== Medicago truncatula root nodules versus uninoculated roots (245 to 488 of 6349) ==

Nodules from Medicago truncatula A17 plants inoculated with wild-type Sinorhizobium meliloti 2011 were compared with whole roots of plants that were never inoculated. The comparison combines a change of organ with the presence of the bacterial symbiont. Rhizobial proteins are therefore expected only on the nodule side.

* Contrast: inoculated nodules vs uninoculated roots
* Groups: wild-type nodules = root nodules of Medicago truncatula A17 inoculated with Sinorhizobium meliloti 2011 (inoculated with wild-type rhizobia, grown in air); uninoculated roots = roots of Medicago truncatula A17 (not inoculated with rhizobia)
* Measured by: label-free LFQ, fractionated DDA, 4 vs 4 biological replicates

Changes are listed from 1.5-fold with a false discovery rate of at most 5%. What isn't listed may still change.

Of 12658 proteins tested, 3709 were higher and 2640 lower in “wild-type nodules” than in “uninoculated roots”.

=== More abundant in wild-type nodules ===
Id,Protein,Matched species,Fold,Replicates agreeing,q
leuB,putative 3-isopropylmalate dehydrogenase,Sinorhizobium meliloti,1900×,4/4,2e-05
engD,Putative GTP-dependent nucleic acid-binding protein EngD,Sinorhizobium meliloti,1900×,4/4,6e-07
nusG,putative transcription antitermination protein,Sinorhizobium meliloti,1900×,4/4,3e-07
hslU,putative heat shock protein,Sinorhizobium meliloti,1800×,4/4,8e-10
fixC,FixC oxidoreductase,Sinorhizobium meliloti,1800×,4/4,2e-06
CAML2,Calmodulin-like protein 2,Medicago truncatula,1700×,4/4,2e-05
nrdJ,Vitamin B12-dependent ribonucleotide reductase,Sinorhizobium meliloti,1700×,4/4,9e-08
nifB,NifB FeMo cofactor biosynthesis protein,Sinorhizobium meliloti,1700×,4/4,3e-06
nusA,putative N utilization substance protein A,Sinorhizobium meliloti,1700×,4/4,2e-07
sucC,putative succinyl-CoA synthetase beta chain,Sinorhizobium meliloti,1700×,4/4,3e-06
clpA,putative ATP-dependent CLP protease ATP-binding subunit,Sinorhizobium meliloti,1700×,4/4,2e-06
ID:35973431,hypothetical protein,Sinorhizobium meliloti,1600×,4/4,4e-09
25483818,Eukaryotic-type carbonic anhydrase,Medicago truncatula,1600×,4/4,4e-08
ID:35968508,hypothetical protein,Sinorhizobium meliloti,1600×,4/4,7e-07
ID:35935050,Aldehyde dehydrogenase (NADP+),Sinorhizobium meliloti,1600×,4/4,6e-08
putA,Bifunctional: proline dehydrogenase and delta-1-pyrroline-5-carboxylate dehydrogenase,Sinorhizobium meliloti,1500×,4/4,5e-06
ID:35973357,Putative ATP-dependent RNA helicase,Sinorhizobium meliloti,1500×,4/4,5e-08
MTR_2g030470,Stress up-regulated Nod 19 protein,Medicago truncatula,1500×,4/4,2e-09
rplI,putative 50S ribosomal protein L9,Sinorhizobium meliloti,1500×,4/4,2e-10
ctpA,Putative carboxy-terminal processing protease precursor signal peptide protein,Sinorhizobium meliloti,1500×,4/4,1e-09
ribB,"putative 3,4-dihydroxy-2-butanone 4-phosphate synthase",Sinorhizobium meliloti,1500×,4/4,1e-07
argH1,putative argininosuccinate lyase asal protein,Sinorhizobium meliloti,1500×,4/4,4e-08
dnaJ,putative chaperone protein,Sinorhizobium meliloti,1500×,4/4,4e-08
mdh,putative malate dehydrogenase,Sinorhizobium meliloti,1400×,4/4,1e-07
rpsE,putative 30S ribosomal protein S5,Sinorhizobium meliloti,1200×,4/4,1e-06
ID:35968762,putative aerobic cobaltochelatase,Sinorhizobium meliloti,1200×,4/4,3e-09
pnp,putative polyribonucleotide nucleotidyltransferase,Sinorhizobium meliloti,1200×,4/4,9e-08
hss,putative homospermidine synthase,Sinorhizobium meliloti,1200×,4/4,9e-07
11427761,Leghemoglobin Lb120-1,Medicago truncatula,1200×,4/4,7e-06
hflX,Putative GTP-binding protein,Sinorhizobium meliloti,1200×,4/4,1e-07
suhB,Putative inositol monophosphatase,Sinorhizobium meliloti,1200×,4/4,4e-06
ID:35966636,putative outer membrane protein,Sinorhizobium meliloti,1200×,4/4,1e-08
htpG,"putative chaperonine,heat shock hsp90 proteins family",Sinorhizobium meliloti,1100×,4/4,9e-07
ID:35973291,hypothetical protein,Sinorhizobium meliloti,1100×,4/4,0.0001
nifX,NifX iron-molybdenum cluster-binding protein,Sinorhizobium meliloti,1100×,4/4,1e-06
ppiB,Putative peptidyl-prolyl cis-trans isomerase B,Sinorhizobium meliloti,1100×,4/4,3e-06
purF,"putative amidophosphoribosyltransferase,prpp amidotransferase",Sinorhizobium meliloti,1000×,4/4,1e-05
ptsN,putative nitrogen regulatory IIA protein,Sinorhizobium meliloti,1000×,4/4,1e-06
fixP2,FixP2 Diheme c-type cytochrome,Sinorhizobium meliloti,1000×,4/4,9e-08
ntrX,putative nitrogen regulation protein,Sinorhizobium meliloti,1000×,4/4,1e-06
rkpK,UDP-glucose 6-dehydrogenase,Sinorhizobium meliloti,1000×,4/4,4e-07
rpsD,putative 30S ribosomal subunit protein S4,Sinorhizobium meliloti,1000×,4/4,1e-07
ID:35965757,putative sigma54 modulation protein,Sinorhizobium meliloti,1000×,4/4,5e-05
nifD,NifD nitrogenase molybdenum-iron protein alpha chain,Sinorhizobium meliloti,980×,4/4,3e-06
11416905,"Proteinase inhibitor I9, subtilisin propeptide",Medicago truncatula,970×,4/4,3e-06
degP1,putative serine protease,Sinorhizobium meliloti,950×,4/4,4e-08
argD,Acetylornithine aminotransferase,Sinorhizobium meliloti,950×,4/4,4e-06
ID:35966333,hypothetical protein,Sinorhizobium meliloti,940×,4/4,1e-07
rpsG,putative 30S ribosomal protein S7,Sinorhizobium meliloti,930×,4/4,3e-09
G7KGS8,Leghemoglobin Lb120-1,Medicago truncatula,920×,4/4,1e-07
pheT,putative phenylalanyl-tRNA synthetase beta chain,Sinorhizobium meliloti,900×,4/4,1e-06
ID:35966816,putative signal peptide protein,Sinorhizobium meliloti,900×,4/4,1e-05
murA,putative UDP-N-acetylglucosamine 1-carboxyvinyltransferase,Sinorhizobium meliloti,900×,4/4,2e-07
11406606,Leghemoglobin Lb120-1,Medicago truncatula,900×,4/4,5e-06
exoN2,putative UTP--glucose-1-phosphate uridylyltransferase,Sinorhizobium meliloti,900×,4/4,2e-07
livK,Putative leucine-specific binding protein precursor,Sinorhizobium meliloti,890×,4/4,1e-06
MTR_6g093180,Terpene cyclase/mutase family member,Medicago truncatula,890×,4/4,6e-07
gatB,Putative glutamyl-tRNA amidotransferase subunit B,Sinorhizobium meliloti,860×,4/4,3e-07
lysC,putative aspartokinase,Sinorhizobium meliloti,850×,4/4,6e-07
ID:35966905,putative transmembrane protein,Sinorhizobium meliloti,850×,4/4,1e-05
LB1,Leghemoglobin 1,Medicago truncatula,850×,4/4,1e-05

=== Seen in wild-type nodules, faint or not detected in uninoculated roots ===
Id,Protein,Matched species,Replicates detected
25484844,Leghemoglobin Lb120-1,Medicago truncatula,4/4
ID:35967888,hypothetical protein,Sinorhizobium meliloti,4/4
ID:35965551,Putative cytochrome C transmembrane protein,Sinorhizobium meliloti,4/4
pykA,putative pyruvate kinase II,Sinorhizobium meliloti,4/4
nrdR,Putative transcriptional repressor,Sinorhizobium meliloti,4/4
rnd2,Putative ribonuclease D,Sinorhizobium meliloti,4/4
MTR_3g012380,Nodule Cysteine-Rich (NCR) secreted peptide,Medicago truncatula,4/4
ID:35973303,Putative ATP-binding ABC transporter,Sinorhizobium meliloti,4/4
ID:35966553,hypothetical protein,Sinorhizobium meliloti,4/4
ID:35968818,hypothetical protein,Sinorhizobium meliloti,4/4
rpsQ,putative 30S ribosomal protein S17,Sinorhizobium meliloti,4/4
MTR_6g461980,Nodule Cysteine-Rich (NCR) secreted peptide,Medicago truncatula,4/4
ID:35966472,"Putative methionine ABC transporter,periplasmic solute-binding protein",Sinorhizobium meliloti,4/4
nuoL,putative NADH dehydrogenase I chain L transmembrane protein,Sinorhizobium meliloti,4/4
11414121,Papain family cysteine protease,Medicago truncatula,4/4
G7JWI1,Emp24/gp25L/p24 family protein,Medicago truncatula,4/4
rpoZ,DNA-directed RNA polymerase omega subunit,Sinorhizobium meliloti,4/4
cobU,Probablenicotinate-nucleotide--dimethylbenzimidazolephosphoribosyltransferase,Sinorhizobium meliloti,4/4
nuoM,putative NADH dehydrogenase I chain M transmembrane protein,Sinorhizobium meliloti,4/4
11426411,Nodule Cysteine-Rich (NCR) secreted peptide,Medicago truncatula,4/4
MTR_4g060370,Late nodulin,Medicago truncatula,4/4
ID:35918900,hypothetical protein,Sinorhizobium meliloti,4/4
25494612,Matrix metalloproteinase,Medicago truncatula,4/4
ID:35936431,Putative cyclic nucleotide-binding protein,Sinorhizobium meliloti,4/4
CAML1,Calmodulin-like protein 1,Medicago truncatula,4/4
nuoE1,NADH dehydrogenase I chain E,Sinorhizobium meliloti,4/4
mucR,Transcriptional regulator of exopolysaccharide biosynthesis,Sinorhizobium meliloti,4/4
ID:35967208,Hypothetical protein,Sinorhizobium meliloti,4/4
nuoJ,putative NADH dehydrogenase I chain J transmembrane protein,Sinorhizobium meliloti,4/4
rpmA,putative 50S ribosomal protein L27,Sinorhizobium meliloti,4/4
ID:35965476,Putative sugar kinase,Sinorhizobium meliloti,4/4
ID:35965571,hypothetical protein,Sinorhizobium meliloti,4/4
ID:35965964,hypothetical protein,Sinorhizobium meliloti,4/4
ID:35967987,"ABC transporter,periplasmic solute-binding component",Sinorhizobium meliloti,4/4
25479868,Eukaryotic aspartyl protease family protein,Medicago truncatula,4/4
ID:35969266,Putative outer membrane lipoprotein precursor,Sinorhizobium meliloti,4/4
hisH,putative glutamine amidotransferase,Sinorhizobium meliloti,4/4
pgk,putative phosphoglycerate kinase,Sinorhizobium meliloti,4/4
gabT,Putative 4-aminobutyrate aminotransferase,Sinorhizobium meliloti,4/4
ID:35935098,"Putative ABC transporter,periplasmic spermidine/putrescine-binding protein",Sinorhizobium meliloti,4/4
creA,Putative CreA protein,Sinorhizobium meliloti,4/4
MTR_3g052100,Nodule Cysteine-Rich (NCR) secreted peptide,Medicago truncatula,4/4
ID:35968983,hypothetical protein,Sinorhizobium meliloti,4/4
cvpA,Putative colicin V production-like protein,Sinorhizobium meliloti,4/4
ureG,putative urease accessory protein,Sinorhizobium meliloti,4/4
gatC,Putative glutamyl-tRNA(GLN) amidotransferase subunit C,Sinorhizobium meliloti,4/4
gst8,Putative glutathione S-transferase,Sinorhizobium meliloti,4/4
thiD,putative phoshomethylpyrimidine kinase,Sinorhizobium meliloti,4/4
sdhD,putative succinate dehydrogenase membrane anchor subunit,Sinorhizobium meliloti,4/4
cynT,Putative carbonic anhydrase,Sinorhizobium meliloti,4/4
ureE,Putative urease accessory protein,Sinorhizobium meliloti,4/4
ID:35967735,hypothetical protein,Sinorhizobium meliloti,4/4
prsD,"ABC transporter,ATP-binding component,necessary for low-molecular-weight succinoglycan biosynthesis",Sinorhizobium meliloti,4/4
soxD2,Putative sarcosine oxidase delta subunit,Sinorhizobium meliloti,4/4
ID:35966524,hypothetical protein,Sinorhizobium meliloti,4/4
ID:35968901,putative transmembrane protein,Sinorhizobium meliloti,4/4
ID:35965610,putative transmembrane protein,Sinorhizobium meliloti,4/4
ubiE,putative ubiquinone/menaquinone biosynthesis methyltransferase,Sinorhizobium meliloti,4/4
ID:35967125,hypothetical protein,Sinorhizobium meliloti,4/4
MTR_3g055490,Calmodulin,Medicago truncatula,4/4
fabB,putative 3-oxoacyl-acyl-carrier-protein synthase I,Sinorhizobium meliloti,4/4

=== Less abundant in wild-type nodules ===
Gene or accession,Description,Fold,Replicates agreeing,q
psbC,Photosystem II CP43 reaction center protein,13×,4/4,2e-05
G7IRD1,High affinity nitrate transporter 2.7,13×,3/3,0.01
11424336,Lipoxygenase,12×,4/4,2e-05
11433285,Xyloglucanase-specific endoglucanase inhibitor protein,12×,4/4,2e-08
25499987,Oxygen-evolving enhancer protein,12×,4/4,5e-06
25492599,LRR receptor-like kinase family protein,12×,4/4,6e-06
25501148,Polyketide cyclase/dehydrase and lipid transporter,12×,4/4,0.0002
psbD,Photosystem II D2 protein,12×,4/4,6e-06
25491506,Laccase,11×,2/2,0.02
25495544,Glycoside hydrolase family 81 protein,11×,4/4,0.0007
petB,Cytochrome b6,11×,3/3,0.0002
25490249,Glyoxal oxidase amino-terminal protein,11×,3/3,8e-07
25491098,"Glutathione S-transferase, amino-terminal domain protein",11×,4/4,0.001
25492807,"Amidase C869.01-like protein, putative",11×,3/3,0.0001
25493396,LRR receptor-like kinase family protein,10×,3/3,2e-06
A0A072TX14,Pectinesterase,10×,4/4,0.0005
A0A072UDX2,Receptor-like serine/threonine-protein kinase,10×,4/4,2e-05
11405460,Rhamnogalacturonate lyase B-like protein,10×,2/2,0.0002
25484761,"Glutathione S-transferase, amino-terminal domain protein",10×,4/4,0.0007
MTR_1g072570,Glutathione peroxidase,10×,4/4,3e-06
MTR_3g062570,LRR receptor-like kinase,10×,4/4,0.0001
11419432,Major intrinsic protein (MIP) family transporter,9.9×,2/2,0.0009
G7LFM9,Heavy metal P-type ATPase,9.8×,4/4,6e-06
MTR_7g082640,Lipid transfer protein,9.8×,2/2,0.0007
11445977,CXE carboxylesterase,9.7×,3/3,5e-06
11437047,"Glutathione S-transferase, amino-terminal domain protein",9.6×,4/4,1e-05
25499574,Peroxidase,9.6×,4/4,1e-05
11434759,Glycosyltransferase,9.6×,4/4,1e-05
11446164,DUF642 family protein,9.5×,2/2,0.0003
G7JVZ3,Thylakoid lumenal protein,9.5×,2/2,1e-05
25487209,Pmr5/Cas1p GDSL/SGNH-like acyl-esterase family protein,9.4×,4/4,1e-05
G7IWE5,Flavonoid hydroxylase,9.4×,2/2,0.004
25488053,"CAP, cysteine-rich secretory protein, antigen 5",9.4×,4/4,1e-05
25493354,Reticuline oxidase-like protein,9.3×,4/4,6e-06
11439496,Xyloglucan endotransglucosylase/hydrolase,9.3×,3/3,0.0002
A0A072VAJ8,Calmodulin-binding protein,9.1×,3/3,2e-05
11409657,Flavonol synthase/flavanone 3-hydroxylase,9×,4/4,0.0003
petA,Cytochrome f,9×,3/3,0.0006
G7J5Y4,Glyceraldehyde-3-phosphate dehydrogenase,9×,4/4,1e-06
11419467,Peroxidase,8.8×,4/4,3e-05
25486104,Extracellular dermal glycoprotein,8.8×,4/4,4e-06
25493352,Putative tetrahydroberberine oxidase,8.7×,4/4,2e-06
A0A072USP0,Receptor-like serine/threonine-protein kinase,8.7×,2/2,0.0006
MTR_2g010720,Salt stress response/antifungal domain protein,8.7×,4/4,0.0004
B7FJ16,Oxygen-evolving enhancer protein 2,8.7×,4/4,0.0001
11438618,Tubulin beta chain,8.6×,4/4,0.0004
11440324,"Polygalacturonase inhibiting protein, putative",8.6×,4/4,1e-05
G7J2N3,Chromosome condensation regulator RCC1 repeat protein,8.6×,4/4,2e-05
25496772,Plastid movement impaired protein,8.5×,4/4,0.001
11418309,Cytochrome P450 family protein,8.5×,4/4,4e-05
G7KYF6,Drug resistance transporter-like ABC domain protein,8.5×,4/4,9e-06
11420053,ABA-responsive protein,8.5×,4/4,0.004
25493394,"Chlorophyll a-b binding protein, chloroplastic",8.4×,4/4,1e-05
11445857,Fasciclin domain protein,8.4×,4/4,0.0001
11430346,"Chlorophyll a-b binding protein, chloroplastic",8.4×,2/2,0.004
11438066,Cellulose synthase,8.3×,2/2,0.01
11406098,Cysteine-rich RLK (Receptor-like kinase) protein,8.3×,4/4,1e-05
25482303,Wall-associated receptor kinase-like protein,8.2×,4/4,2e-06
11442920,Fasciclin domain protein,8.2×,4/4,0.0003
25485356,Putative transferase,8.2×,4/4,6e-06
25483614,Pectinesterase,8.1×,4/4,6e-06

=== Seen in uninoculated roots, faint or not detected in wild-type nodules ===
Id,Description,Replicates detected
11411940,Peroxidase,4/4
25484883,Cytochrome P450 family protein,4/4
25502641,Cytochrome P450 family 71 protein,4/4
11408542,DUF3511 domain protein,4/4
25483784,CASP-like protein,4/4
G7KET8,Expansin,4/4
11408469,Glutathione S-transferase,4/4
MTR_3g009010,Glycoside hydrolase family 5 protein,4/4
25484289,Aminocyclopropanecarboxylate oxidase,4/4
MTR_7g091550,NBS-LRR disease resistance protein,4/4
11411566,Protein DETOXIFICATION,4/4
11420908,Thioredoxin,4/4
A0A072UUX1,Aldo/keto reductase family oxidoreductase,4/4
MTR_6g015830,Malonyl-CoA:isoflavone 7-O-glucoside malonyltransferase,4/4
A0A072VDL9,Mannose-binding lectin superfamily protein,4/4
11426999,"D27 family protein, putative",4/4
11430389,DUF761 domain protein,4/4
25502023,Pathogenesis-related thaumatin family protein,4/4
G7J8J7,Plant phospholipase-like protein,4/4
MTR_3g072870,Auxin influx transporter,4/4
25480916,Thylakoid lumenal 16.5 kDa protein,4/4
MTR_4g082883,Uncharacterized protein,4/4
11443984,NADPH:quinone oxidoreductase-like protein,4/4
11436357,Putative phosphatidylethanolamine-binding protein,4/4
MTR_4g108260,Aldose 1-epimerase,4/4
25493451,Peptidylprolyl isomerase,4/4
25500355,LRR receptor-like kinase plant,4/4
MTR_1g010250,"Wall-associated receptor kinase-like protein, putative",4/4
11417815,Polyvinylalcohol dehydrogenase-like protein,4/4
25501187,Receptor-like serine/threonine-protein kinase,4/4
25495551,Glycoside hydrolase family 81 protein,4/4
A0A072VPX6,Cytochrome P450 family flavone synthase,4/4
25489980,Lecithin:cholesterol acyltransferase family protein,4/4
25496188,Glycosyltransferase,4/4
11410947,Dihydrofolate reductase-like protein,4/4
25484218,Cellulose synthase-like protein,4/4
11405486,Peroxidase,4/4
11412610,"Putative ATPase, AAA-type, core, P-loop containing nucleoside triphosphate hydrolase",4/4
11428434,GDSL-like lipase/acylhydrolase,4/4
25501651,"CAP, cysteine-rich secretory protein, antigen 5",4/4
25498664,"Fructose-1,6-bisphosphatase",4/4
A0A072URU7,Transmembrane fragile-X-F-associated protein,4/4
25493879,Flavonoid hydroxylase,4/4
11406097,Oxygen-evolving enhancer protein,4/4
11425716,Peroxidase,4/4
25484032,Peroxidase,4/4
G7JGT0,NADP-dependent glyceraldehyde-3-phosphate dehydrogenase,4/4
G7L8G6,Embryonic abundant-like protein,4/4
11437825,Exocyst subunit Exo70 family protein,4/4
A0A072UHW9,Putative (6-4)DNA photolyase,4/4
11413938,"Isoflavone reductase-like Bet protein, putative",4/4
11407498,Pectinesterase,4/4
25502009,Heavy metal-associated domain protein,4/4
25484762,Glutathione S-transferase,4/4
25487842,Tyrosine kinase family protein,4/4
G7KRJ8,DUF2358 family protein,4/4
11428170,Thylakoid lumenal 17.9 kDa protein,4/4
A0A072TWQ1,Alpha/beta fold hydrolase,4/4
25486210,Pectate lyase,4/4
MTR_1g110090,Wall-associated receptor kinase galacturonan-binding protein,4/4
MTR_5g025330,Nodulin MtN21/EamA-like transporter family protein,4/4